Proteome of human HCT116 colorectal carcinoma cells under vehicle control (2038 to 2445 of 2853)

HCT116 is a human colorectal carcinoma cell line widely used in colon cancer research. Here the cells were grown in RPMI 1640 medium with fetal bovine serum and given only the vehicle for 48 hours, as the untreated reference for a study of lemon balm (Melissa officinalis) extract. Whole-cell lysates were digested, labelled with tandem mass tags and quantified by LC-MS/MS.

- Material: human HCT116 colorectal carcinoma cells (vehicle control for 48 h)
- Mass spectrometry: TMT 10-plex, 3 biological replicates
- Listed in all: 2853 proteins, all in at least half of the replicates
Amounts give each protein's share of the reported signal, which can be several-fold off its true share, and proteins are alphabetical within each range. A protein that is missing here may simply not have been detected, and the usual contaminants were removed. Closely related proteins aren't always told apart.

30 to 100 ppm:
gene	protein id	description
AARSD1	Q9BTE6	Alanyl-tRNA editing protein Aarsd1
ABT1	Q9ULW3	Activator of basal transcription 1
ACAA1	P09110	3-ketoacyl-CoA thiolase, peroxisomal
ACBD3	Q9H3P7	Golgi resident protein GCP60
ACOT13	Q9NPJ3	Acyl-coenzyme A thioesterase 13
ACSF3	Q4G176	Malonate--CoA ligase ACSF3, mitochondrial
ACSL4	O60488	Long-chain-fatty-acid--CoA ligase 4
AGL	P35573	Glycogen debranching enzyme
AGTRAP	Q6RW13	Type-1 angiotensin II receptor-associated protein
AKAP8L	Q9ULX6	A-kinase anchor protein 8-like
AKT1/AKT3/AKT2	P31749	RAC-alpha serine/threonine-protein kinase
ALKBH5	Q6P6C2	RNA demethylase ALKBH5
AQR	O60306	RNA helicase aquarius
ARFGAP1	Q8N6T3	ADP-ribosylation factor GTPase-activating protein 1
ARHGEF16	Q5VV41	Rho guanine nucleotide exchange factor 16
ARHGEF6	Q15052	Rho guanine nucleotide exchange factor 6
ARID1A	O14497	AT-rich interactive domain-containing protein 1A
ARMC10	Q8N2F6	Armadillo repeat-containing protein 10
ASCC2	Q9H1I8	Activating signal cointegrator 1 complex subunit 2
ASF1B	Q9NVP2	Histone chaperone ASF1B
ASS1	P00966	Argininosuccinate synthase
ATAD3B	Q5T9A4	ATPase family AAA domain-containing protein 3B
ATP6V0A1	Q93050	V-type proton ATPase 116 kDa subunit a 1
ATP6V1G1/ATP6V1G2	O75348	V-type proton ATPase subunit G 1
ATXN2	Q99700	Ataxin-2
AUP1	Q9Y679	Lipid droplet-regulating VLDL assembly factor AUP1
BDH1	Q02338	D-beta-hydroxybutyrate dehydrogenase, mitochondrial
BID	P55957	BH3-interacting domain death agonist
BMS1	Q14692	Ribosome biogenesis protein BMS1 homolog
BUD31	P41223	Protein BUD31 homolog
C11orf54	Q9H0W9	Ester hydrolase C11orf54
C11orf68	Q9H3H3	UPF0696 protein C11orf68
C12orf57	Q99622	Protein C10
CCNB1	P14635	G2/mitotic-specific cyclin-B1
CD151	P48509	CD151 antigen
CDC123	O75794	Translation initiation factor eIF2 assembly protein
CDC26	Q8NHZ8	Anaphase-promoting complex subunit CDC26
CDK7	P50613	Cyclin-dependent kinase 7
CDK9	P50750	Cyclin-dependent kinase 9
CFDP1	Q9UEE9	Craniofacial development protein 1
CHD1	O14646	Chromodomain-helicase-DNA-binding protein 1
CHMP2A	O43633	Charged multivesicular body protein 2a
CHMP4B	Q9H444	Charged multivesicular body protein 4b
CHUK	O15111	Inhibitor of nuclear factor kappa-B kinase subunit alpha
CIAO2B	Q9Y3D0	Cytosolic iron-sulfur assembly component 2B
CISD1	Q9NZ45	CDGSH iron-sulfur domain-containing protein 1
CLPB	Q9H078	Mitochondrial disaggregase
CLPTM1	O96005	Putative lipid scramblase CLPTM1
CNOT9	Q92600	CCR4-NOT transcription complex subunit 9
COA3	Q9Y2R0	Cytochrome c oxidase assembly factor 3 homolog, mitochondrial
COG2	Q14746	Conserved oligomeric Golgi complex subunit 2
COIL	P38432	Coilin
COMT	P21964	Catechol O-methyltransferase
COPG2	Q9UBF2	Coatomer subunit gamma-2
COX6A1	P12074	Cytochrome c oxidase subunit 6A1, mitochondrial
CPSF4	O95639	Cleavage and polyadenylation specificity factor subunit 4
CRNKL1	Q9BZJ0	Crooked neck-like protein 1
CSK	P41240	Tyrosine-protein kinase CSK
CSNK1A1	P48729	Casein kinase I isoform alpha
CUTC	Q9NTM9	Copper homeostasis protein cutC homolog
DAG1	Q14118	Dystroglycan 1
DCAF1	Q9Y4B6	DDB1- and CUL4-associated factor 1
DCAF7	P61962	DDB1- and CUL4-associated factor 7
DCTN3	O75935	Dynactin subunit 3
DCUN1D5	Q9BTE7	DCN1-like protein 5
DDA1	Q9BW61	DET1- and DDB1-associated protein 1
DDX41	Q9UJV9	Probable ATP-dependent RNA helicase DDX41
DDX52	Q9Y2R4	Probable ATP-dependent RNA helicase DDX52
DHX16	O60231	Pre-mRNA-splicing factor ATP-dependent RNA helicase DHX16
DIMT1	Q9UNQ2	Dimethyladenosine transferase
DLG1	Q12959	Disks large homolog 1
DNAJA3	Q96EY1	DnaJ homolog subfamily A member 3, mitochondrial
DNAJC13	O75165	DnaJ homolog subfamily C member 13
DNPH1	O43598	5-hydroxymethyl-dUMP N-hydrolase
DNTTIP2	Q5QJE6	Deoxynucleotidyltransferase terminal-interacting protein 2
DPP9	Q86TI2	Dipeptidyl peptidase 9
DPY19L1	Q2PZI1	Protein C-mannosyl-transferase DPY19L1
DUSP3	P51452	Dual specificity protein phosphatase 3
EBP	Q15125	3-beta-hydroxysteroid-Delta(8),Delta(7)-isomerase
EDF1	O60869	Endothelial differentiation-related factor 1
EED	O75530	Polycomb protein EED
EGFR	P00533	Epidermal growth factor receptor
EIF2B4	Q9UI10	Translation initiation factor eIF2B subunit delta
ENSA	O43768	Alpha-endosulfine
EPN1/EPN3	Q9Y6I3	Epsin-1
ERAL1	O75616	GTPase Era, mitochondrial
EREG	O14944	Proepiregulin
ERI3	O43414	ERI1 exoribonuclease 3
EXOSC1	Q9Y3B2	Exosome complex component CSL4
FAM98B	Q52LJ0	Protein FAM98B
FDFT1	P37268	Squalene synthase
FHL2	Q14192	Four and a half LIM domains protein 2
FKBP10	Q96AY3	Peptidyl-prolyl cis-trans isomerase FKBP10
FN3KRP	Q9HA64	Ketosamine-3-kinase
FNTA	P49354	Protein farnesyltransferase/geranylgeranyltransferase type-1 subunit alpha
FUCA2	Q9BTY2	Plasma alpha-L-fucosidase
GALK1	P51570	Galactokinase
GAMT	Q14353	Guanidinoacetate N-methyltransferase
GET4	Q7L5D6	Golgi to ER traffic protein 4 homolog
GIGYF2	Q6Y7W6	GRB10-interacting GYF protein 2
GIPC1	O14908	PDZ domain-containing protein GIPC1
GLRX5	Q86SX6	Glutaredoxin-related protein 5, mitochondrial
GNPNAT1	Q96EK6	Glucosamine 6-phosphate N-acetyltransferase
GORASP2	Q9H8Y8	Golgi reassembly-stacking protein 2
GOSR1	O95249	Golgi SNAP receptor complex member 1
GPD1L	Q8N335	Glycerol-3-phosphate dehydrogenase 1-like protein
GPR108	Q9NPR9	Protein GPR108
GPX8	Q8TED1	Probable glutathione peroxidase 8
GTF3C3	Q9Y5Q9	General transcription factor 3C polypeptide 3
GTPBP1	O00178	GTP-binding protein 1
HDGFL2	Q7Z4V5	Hepatoma-derived growth factor-related protein 2
HELLS	Q9NRZ9	Lymphoid-specific helicase
HERC2/HERC2P3	O95714	E3 ubiquitin-protein ligase HERC2
HEXA	P06865	Beta-hexosaminidase subunit alpha
HK2	P52789	Hexokinase-2
HNRNPH2	P55795	Heterogeneous nuclear ribonucleoprotein H2
IFITM3/IFITM1/IFITM2	Q01628	Interferon-induced transmembrane protein 3
IGBP1	P78318	Immunoglobulin-binding protein 1
IMP3	Q9NV31	U3 small nucleolar ribonucleoprotein protein IMP3
ISCU	Q9H1K1	Iron-sulfur cluster assembly enzyme ISCU
IVD	P26440	Isovaleryl-CoA dehydrogenase, mitochondrial
KIF23	Q02241	Kinesin-like protein KIF23
KIF4A	O95239	Chromosome-associated kinesin KIF4A
KRI1	Q8N9T8	Protein KRI1 homolog
KYAT3	Q6YP21	Kynurenine--oxoglutarate transaminase 3
LARP4	Q71RC2	La-related protein 4
LARS2	Q15031	Leucine--tRNA ligase, mitochondrial
LEO1	Q8WVC0	RNA polymerase-associated protein LEO1
LIG3	P49916	DNA ligase 3
LIMS1/LIMS2	P48059	LIM and senescent cell antigen-like-containing domain protein 1
LSM5	Q9Y4Y9	U6 snRNA-associated Sm-like protein LSm5
LSM8	O95777	U6 snRNA-associated Sm-like protein LSm8
LYPLA2	O95372	Acyl-protein thioesterase 2
M6PR	P20645	Cation-dependent mannose-6-phosphate receptor
MAGT1	Q9H0U3	Dolichyl-diphosphooligosaccharide--protein glycosyltransferase subunit MAGT1
MALT1	Q9UDY8	Mucosa-associated lymphoid tissue lymphoma translocation protein 1
MAP2K4	P45985	Dual specificity mitogen-activated protein kinase kinase 4
MBD3	O95983	Methyl-CpG-binding domain protein 3
MDC1	Q14676	Mediator of DNA damage checkpoint protein 1
MDN1	Q9NU22	Midasin
MEPCE	Q7L2J0	7SK snRNA methylphosphate capping enzyme
MISP	Q8IVT2	Mitotic interactor and substrate of PLK1
MRPL13	Q9BYD1	Large ribosomal subunit protein uL13m
MRPL2	Q5T653	Large ribosomal subunit protein uL2m
MRPL4	Q9BYD3	Large ribosomal subunit protein uL4m
MRPL40	Q9NQ50	Large ribosomal subunit protein mL40
MRPL41	Q8IXM3	Large ribosomal subunit protein mL41
MRPL47	Q9HD33	Large ribosomal subunit protein uL29m
MRPL49	Q13405	Large ribosomal subunit protein mL49
MRPL9	Q9BYD2	Large ribosomal subunit protein bL9m
MRPS12	O15235	Small ribosomal subunit protein uS12m
MRPS16	Q9Y3D3	Small ribosomal subunit protein bS16m
MRPS18B	Q9Y676	Small ribosomal subunit protein mS40
MRPS28	Q9Y2Q9	Small ribosomal subunit protein bS1m
MRPS31	Q92665	Small ribosomal subunit protein mS31
MRPS5	P82675	Small ribosomal subunit protein uS5m
MSMO1	Q15800	Methylsterol monooxygenase 1
MT1E	P04732	Metallothionein-1E
MTCH1	Q9NZJ7	Mitochondrial carrier homolog 1
NAPRT	Q6XQN6	Nicotinate phosphoribosyltransferase
NDRG1	Q92597	Protein NDRG1
NDUFA2	O43678	NADH dehydrogenase [ubiquinone] 1 alpha subcomplex subunit 2
NDUFAB1	O14561	Acyl carrier protein, mitochondrial
NDUFV2	P19404	NADH dehydrogenase [ubiquinone] flavoprotein 2, mitochondrial
NEMF	O60524	Ribosome quality control complex subunit NEMF
NIPSNAP2	O75323	Protein NipSnap homolog 2
NUBP2	Q9Y5Y2	Cytosolic Fe-S cluster assembly factor NUBP2
NUCB2	P80303	Nucleobindin-2
NUDCD3	Q8IVD9	NudC domain-containing protein 3
NUDT2	P50583	Bis(5'-nucleosyl)-tetraphosphatase [asymmetrical]
NUP153	P49790	Nuclear pore complex protein Nup153
NUP58	Q9BVL2	Nucleoporin p58/p45
NUP88	Q99567	Nuclear pore complex protein Nup88
OSBPL3	Q9H4L5	Oxysterol-binding protein-related protein 3
OSTF1	Q92882	Osteoclast-stimulating factor 1
OXA1L	Q15070	Mitochondrial inner membrane protein OXA1L
PAXX	Q9BUH6	Protein PAXX
PHC2/PHC3	Q8IXK0	Polyhomeotic-like protein 2
PHPT1	Q9NRX4	14 kDa phosphohistidine phosphatase
PIGT	Q969N2	GPI-anchor transamidase component PIGT
PIN1	Q13526	Peptidyl-prolyl cis-trans isomerase NIMA-interacting 1
PKN1	Q16512	Serine/threonine-protein kinase N1
PLPBP	O94903	Pyridoxal phosphate homeostasis protein
PLXNB2	O15031	Plexin-B2
PM20D2	Q8IYS1	Xaa-Arg dipeptidase
PMM2	O15305	Phosphomannomutase 2
POLR1D	P0DPB6	DNA-directed RNA polymerases I and III subunit RPAC2
POLR1E	Q9GZS1	DNA-directed RNA polymerase I subunit RPA49
POP1	Q99575	Ribonucleases P/MRP protein subunit POP1
PPAN	Q9NQ55	Suppressor of SWI4 1 homolog
PPFIA1/PPFIA3	Q13136	Liprin-alpha-1
PPL	O60437	Periplakin
PPP1CC	P36873	Serine/threonine-protein phosphatase PP1-gamma catalytic subunit
PPP1R10	Q96QC0	Serine/threonine-protein phosphatase 1 regulatory subunit 10
PPP6R3	Q5H9R7	Serine/threonine-protein phosphatase 6 regulatory subunit 3
PRCP	P42785	Lysosomal Pro-X carboxypeptidase
PROCR	Q9UNN8	Endothelial protein C receptor
PRORP	O15091	Mitochondrial ribonuclease P catalytic subunit
PRP4K	Q13523	Serine/threonine-protein kinase PRP4 homolog
PRRC2C	Q9Y520	Protein PRRC2C
PSMD9	O00233	26S proteasome non-ATPase regulatory subunit 9
PSMF1	Q92530	Proteasome inhibitor PI31 subunit
PSPH	P78330	Phosphoserine phosphatase
PTGFRN	Q9P2B2	Prostaglandin F2 receptor negative regulator
PTK2	Q05397	Focal adhesion kinase 1
PURA	Q00577	Transcriptional activator protein Pur-alpha
QDPR	P09417	Dihydropteridine reductase
RAB1A	P62820	Ras-related protein Rab-1A
RABGGTA	Q92696	Geranylgeranyl transferase type-2 subunit alpha
RBM10	P98175	RNA-binding protein 10
RBM22	Q9NW64	Pre-mRNA-splicing factor RBM22
RCL1	Q9Y2P8	RNA 3'-terminal phosphate cyclase-like protein
RETSAT	Q6NUM9	All-trans-retinol 13,14-reductase
REXO2	Q9Y3B8	Oligoribonuclease, mitochondrial
RNF20	Q5VTR2	E3 ubiquitin-protein ligase BRE1A
RPL22L1	Q6P5R6	Ribosomal protein eL22-like
RRAS2	P62070	Ras-related protein R-Ras2
RRM2B	Q7LG56	Ribonucleoside-diphosphate reductase subunit M2 B
RRP7A/RRP7BP	Q9Y3A4	Ribosomal RNA-processing protein 7 homolog A
RSU1	Q15404	Ras suppressor protein 1
RTCA	O00442	RNA 3'-terminal phosphate cyclase
S100A16	Q96FQ6	Protein S100-A16
SARS2	Q9NP81	Serine--tRNA ligase, mitochondrial
SCAMP2	O15127	Secretory carrier-associated membrane protein 2
SCPEP1	Q9HB40	Retinoid-inducible serine carboxypeptidase
SCYL1	Q96KG9	N-terminal kinase-like protein
SDC4	P31431	Syndecan-4
SEC23A	Q15436	Protein transport protein Sec23A
SEC24B	O95487	Protein transport protein Sec24B
SEL1L	Q9UBV2	Protein sel-1 homolog 1
SH2D4A	Q9H788	SH2 domain-containing protein 4A
SH3BP1/BARGIN	Q9Y3L3	SH3 domain-binding protein 1
SH3GLB2	Q9NR46	Endophilin-B2
SIN3A	Q96ST3	Paired amphipathic helix protein Sin3a
SLC4A1AP	Q9BWU0	Kanadaptin
SLC4A7/SLC4A8	Q9Y6M7	Sodium bicarbonate cotransporter 3
SLK	Q9H2G2	STE20-like serine/threonine-protein kinase
SMAD2	Q15796	Mothers against decapentaplegic homolog 2
SMARCE1	Q969G3	SWI/SNF-related matrix-associated actin-dependent regulator of chromatin subfamily E member 1
SNTB2	Q13425	Beta-2-syntrophin
SNX12	Q9UMY4	Sorting nexin-12
SPRY4	Q9C004	Protein sprouty homolog 4
SQLE	Q14534	Squalene monooxygenase
SSU72	Q9NP77	RNA polymerase II subunit A C-terminal domain phosphatase SSU72
STAMBP	O95630	STAM-binding protein
STRN3	Q13033	Striatin-3
SURF4	O15260	Surfeit locus protein 4
SURF6	O75683	Surfeit locus protein 6
SYAP1	Q96A49	Synapse-associated protein 1
TAF15	Q92804	TATA-binding protein-associated factor 2N
TBC1D15	Q8TC07	TBC1 domain family member 15
TELO2	Q9Y4R8	Telomere length regulation protein TEL2 homolog
TERF2IP	Q9NYB0	Telomeric repeat-binding factor 2-interacting protein 1
TFB1M	Q8WVM0	Dimethyladenosine transferase 1, mitochondrial
THYN1	Q9P016	Thymocyte nuclear protein 1
TIGAR	Q9NQ88	Fructose-2,6-bisphosphatase TIGAR
TIMELESS	Q9UNS1	Protein timeless homolog
TIMM13	Q9Y5L4	Mitochondrial import inner membrane translocase subunit Tim13
TIMM8A	O60220	Mitochondrial import inner membrane translocase subunit Tim8 A
TIPRL	O75663	TIP41-like protein
TMED1	Q13445	Transmembrane emp24 domain-containing protein 1
TMEM201	Q5SNT2	Transmembrane protein 201
TMEM205	Q6UW68	Transmembrane protein 205
TNPO2	O14787	Transportin-2
TOR1AIP1	Q5JTV8	Torsin-1A-interacting protein 1
TP53BP1	Q12888	TP53-binding protein 1
TRIOBP	Q9H2D6	TRIO and F-actin-binding protein
TRMT1	Q9NXH9	tRNA (guanine(26)-N(2))-dimethyltransferase
TXLNG	Q9NUQ3	Gamma-taxilin
TYMP	P19971	Thymidine phosphorylase
UAP1	Q16222	UDP-N-acetylhexosamine pyrophosphorylase
UBA3	Q8TBC4	NEDD8-activating enzyme E1 catalytic subunit
UBE2C	O00762	Ubiquitin-conjugating enzyme E2 C
UBE3C	Q15386	Ubiquitin-protein ligase E3C
UBL4A	P11441	Ubiquitin-like protein 4A
UBXN1	Q04323	UBX domain-containing protein 1
UTP15	Q8TED0	U3 small nucleolar RNA-associated protein 15 homolog
UTP6	Q9NYH9	U3 small nucleolar RNA-associated protein 6 homolog
VAC14	Q08AM6	Protein VAC14 homolog
VAMP3/VAMP2	Q15836	Vesicle-associated membrane protein 3
VAMP7	P51809	Vesicle-associated membrane protein 7
VAPA	Q9P0L0	Vesicle-associated membrane protein-associated protein A
WDR18	Q9BV38	WD repeat-containing protein 18
WDR4	P57081	tRNA (guanine-N(7)-)-methyltransferase non-catalytic subunit WDR4
YME1L1	Q96TA2	ATP-dependent zinc metalloprotease YME1L1
YY1	P25490	Transcriptional repressor protein YY1
ZC3H14	Q6PJT7	Zinc finger CCCH domain-containing protein 14
ZC3H15	Q8WU90	Zinc finger CCCH domain-containing protein 15
ZNF207	O43670	BUB3-interacting and GLEBS motif-containing protein ZNF207
ZNF326	Q5BKZ1	DBIRD complex subunit ZNF326
ZNF638	Q14966	Zinc finger protein 638

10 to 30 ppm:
gene	protein id	protein name
AATF	Q9NY61	Protein AATF
ACTL6A/ACTL6B	O96019	Actin-like protein 6A
AK6	Q9Y3D8	Adenylate kinase isoenzyme 6
ALDH16A1	Q8IZ83	Aldehyde dehydrogenase family 16 member A1
APOO	Q9BUR5	MICOS complex subunit MIC26
ARHGEF2	Q92974	Rho guanine nucleotide exchange factor 2
ARPC3	O15145	Actin-related protein 2/3 complex subunit 3
ATP6AP1	Q15904	V-type proton ATPase subunit S1
AURKB	Q96GD4	Aurora kinase B
BNIP1	Q12981	Vesicle transport protein SEC20
BRD2	P25440	Bromodomain-containing protein 2
CCDC137	Q6PK04	Coiled-coil domain-containing protein 137
CD81	P60033	CD81 antigen
CELF1	Q92879	CUGBP Elav-like family member 1
CLASP1	Q7Z460	CLIP-associating protein 1
CMSS1	Q9BQ75	Protein CMSS1
CTPS2	Q9NRF8	CTP synthase 2
CTSC	P53634	Dipeptidyl peptidase 1
CUL4A	Q13619	Cullin-4A
CWC27	Q6UX04	Spliceosome-associated protein CWC27 homolog
DDX49	Q9Y6V7	Probable ATP-dependent RNA helicase DDX49
DENR	O43583	Density-regulated protein
DHODH	Q02127	Dihydroorotate dehydrogenase (quinone), mitochondrial
DIP2B	Q9P265	Disco-interacting protein 2 homolog B
DYNC1LI2	O43237	Cytoplasmic dynein 1 light intermediate chain 2
ERLIN2	O94905	Erlin-2
FAF1	Q9UNN5	FAS-associated factor 1
FAHD2A/FAHD2B	Q96GK7	Oxaloacetate tautomerase FAHD2A, mitochondrial
FANCI	Q9NVI1	Fanconi anemia group I protein
FKBP8	Q14318	Peptidyl-prolyl cis-trans isomerase FKBP8
GNG10	P50151	Guanine nucleotide-binding protein G(I)/G(S)/G(O) subunit gamma-10
GOLM1	Q8NBJ4	Golgi membrane protein 1
GOLPH3	Q9H4A6	Golgi phosphoprotein 3
GOPC	Q9HD26	Golgi-associated PDZ and coiled-coil motif-containing protein
GTF3C1	Q12789	General transcription factor 3C polypeptide 1
H1-2	P16403	Histone H1.2
HACD2	Q6Y1H2	Very-long-chain (3R)-3-hydroxyacyl-CoA dehydratase 2
HIP1R	O75146	Huntingtin-interacting protein 1-related protein
HS2ST1	Q7LGA3	Heparan sulfate 2-O-sulfotransferase 1
HYPK	Q9NX55	Huntingtin-interacting protein K
IDI1	Q13907	Isopentenyl-diphosphate Delta-isomerase 1
IMPDH1	P20839	Inosine-5'-monophosphate dehydrogenase 1
INF2	Q27J81	Inverted formin-2
ISY1	Q9ULR0	Pre-mRNA-splicing factor ISY1 homolog
ITCH	Q96J02	E3 ubiquitin-protein ligase Itchy homolog
KIF22	Q14807	Kinesin-like protein KIF22
KIF2A	O00139	Kinesin-like protein KIF2A
LAMTOR5	O43504	Ragulator complex protein LAMTOR5
LSM14B	Q9BX40	Protein LSM14 homolog B
MAGED2	Q9UNF1	Melanoma-associated antigen D2
MAOB	P27338	Amine oxidase [flavin-containing] B
MBOAT7	Q96N66	Membrane-bound acylglycerophosphatidylinositol O-acyltransferase MBOAT7
MCAT	Q8IVS2	Malonyl-CoA-acyl carrier protein transacylase, mitochondrial
MGME1	Q9BQP7	Mitochondrial genome maintenance exonuclease 1
MLF2	Q15773	Myeloid leukemia factor 2
MORF4L1	Q9UBU8	Mortality factor 4-like protein 1
MPI	P34949	Mannose-6-phosphate isomerase
MRPL14	Q6P1L8	Large ribosomal subunit protein uL14m
MRPL22	Q9NWU5	Large ribosomal subunit protein uL22m
MRPL28	Q13084	Large ribosomal subunit protein bL28m
MRPL46	Q9H2W6	Large ribosomal subunit protein mL46
MRPS18A	Q9NVS2	Large ribosomal subunit protein mL66
MRRF	Q96E11	Ribosome-recycling factor, mitochondrial
MTERF3	Q96E29	Transcription termination factor 3, mitochondrial
NDUFA13	Q9P0J0	NADH dehydrogenase [ubiquinone] 1 alpha subcomplex subunit 13
NDUFS5	O43920	NADH dehydrogenase [ubiquinone] iron-sulfur protein 5
NDUFS7	O75251	NADH dehydrogenase [ubiquinone] iron-sulfur protein 7, mitochondrial
NFIC	P08651	Nuclear factor 1 C-type
NFKB1	P19838	Nuclear factor NF-kappa-B p105 subunit
NGDN	Q8NEJ9	Neuroguidin
NT5DC2	Q9H857	5'-nucleotidase domain-containing protein 2
NTMT1	Q9BV86	N-terminal Xaa-Pro-Lys N-methyltransferase 1
NUDT1	P36639	Oxidized purine nucleoside triphosphate hydrolase
NUP188	Q5SRE5	Nucleoporin NUP188
OCIAD2	Q56VL3	OCIA domain-containing protein 2
ORC4	O43929	Origin recognition complex subunit 4
OTUD6B	Q8N6M0	Deubiquitinase OTUD6B
OXSM	Q9NWU1	3-oxoacyl-[acyl-carrier-protein] synthase, mitochondrial
PARP4	Q9UKK3	Protein mono-ADP-ribosyltransferase PARP4
PDCD4	Q53EL6	Programmed cell death protein 4
PDCL3	Q9H2J4	Phosducin-like protein 3
PELP1	Q8IZL8	Proline-, glutamic acid- and leucine-rich protein 1
PIGU	Q9H490	GPI-anchor transamidase component PIGU
PIP4K2A	P48426	Phosphatidylinositol 5-phosphate 4-kinase type-2 alpha
PIP4K2C	Q8TBX8	Phosphatidylinositol 5-phosphate 4-kinase type-2 gamma
PLPP2	O43688	Phospholipid phosphatase 2
PODXL	O00592	Podocalyxin
PRKCD	Q05655	Protein kinase C delta type
PTPN6	P29350	Tyrosine-protein phosphatase non-receptor type 6
PUM1	Q14671	Pumilio homolog 1
PWP1	Q13610	Periodic tryptophan protein 1 homolog
PYM1	Q9BRP8	Partner of Y14 and mago
QSOX2	Q6ZRP7	Sulfhydryl oxidase 2
RAB3GAP1	Q15042	Rab3 GTPase-activating protein catalytic subunit
RACGAP1	Q9H0H5	Rac GTPase-activating protein 1
RDH11	Q8TC12	Retinol dehydrogenase 11
RIDA	P52758	2-iminobutanoate/2-iminopropanoate deaminase
RNF126	Q9BV68	E3 ubiquitin-protein ligase RNF126
SCAF8/SCAF4	Q9UPN6	SR-related and CTD-associated factor 8
SEC24D	O94855	Protein transport protein Sec24D
SF3B6	Q9Y3B4	Splicing factor 3B subunit 6
SLBP	Q14493	Histone RNA hairpin-binding protein
SPATS2	Q86XZ4	Spermatogenesis-associated serine-rich protein 2
SPRYD7	Q5W111	SPRY domain-containing protein 7
STRN	O43815	Striatin
SUPV3L1	Q8IYB8	ATP-dependent RNA helicase SUPV3L1, mitochondrial
TATDN1	Q6P1N9	Deoxyribonuclease TATDN1
TFCP2	Q12800	Alpha-globin transcription factor CP2
THUMPD1	Q9NXG2	THUMP domain-containing protein 1
TPP1	O14773	Tripeptidyl-peptidase 1
TXLNA	P40222	Alpha-taxilin
TXNRD2	Q9NNW7	Thioredoxin reductase 2, mitochondrial
UBE2Z	Q9H832	Ubiquitin-conjugating enzyme E2 Z
UBXN4	Q92575	UBX domain-containing protein 4
UCK2	Q9BZX2	Uridine-cytidine kinase 2
WASF2	Q9Y6W5	Actin-binding protein WASF2
YARS2	Q9Y2Z4	Tyrosine--tRNA ligase, mitochondrial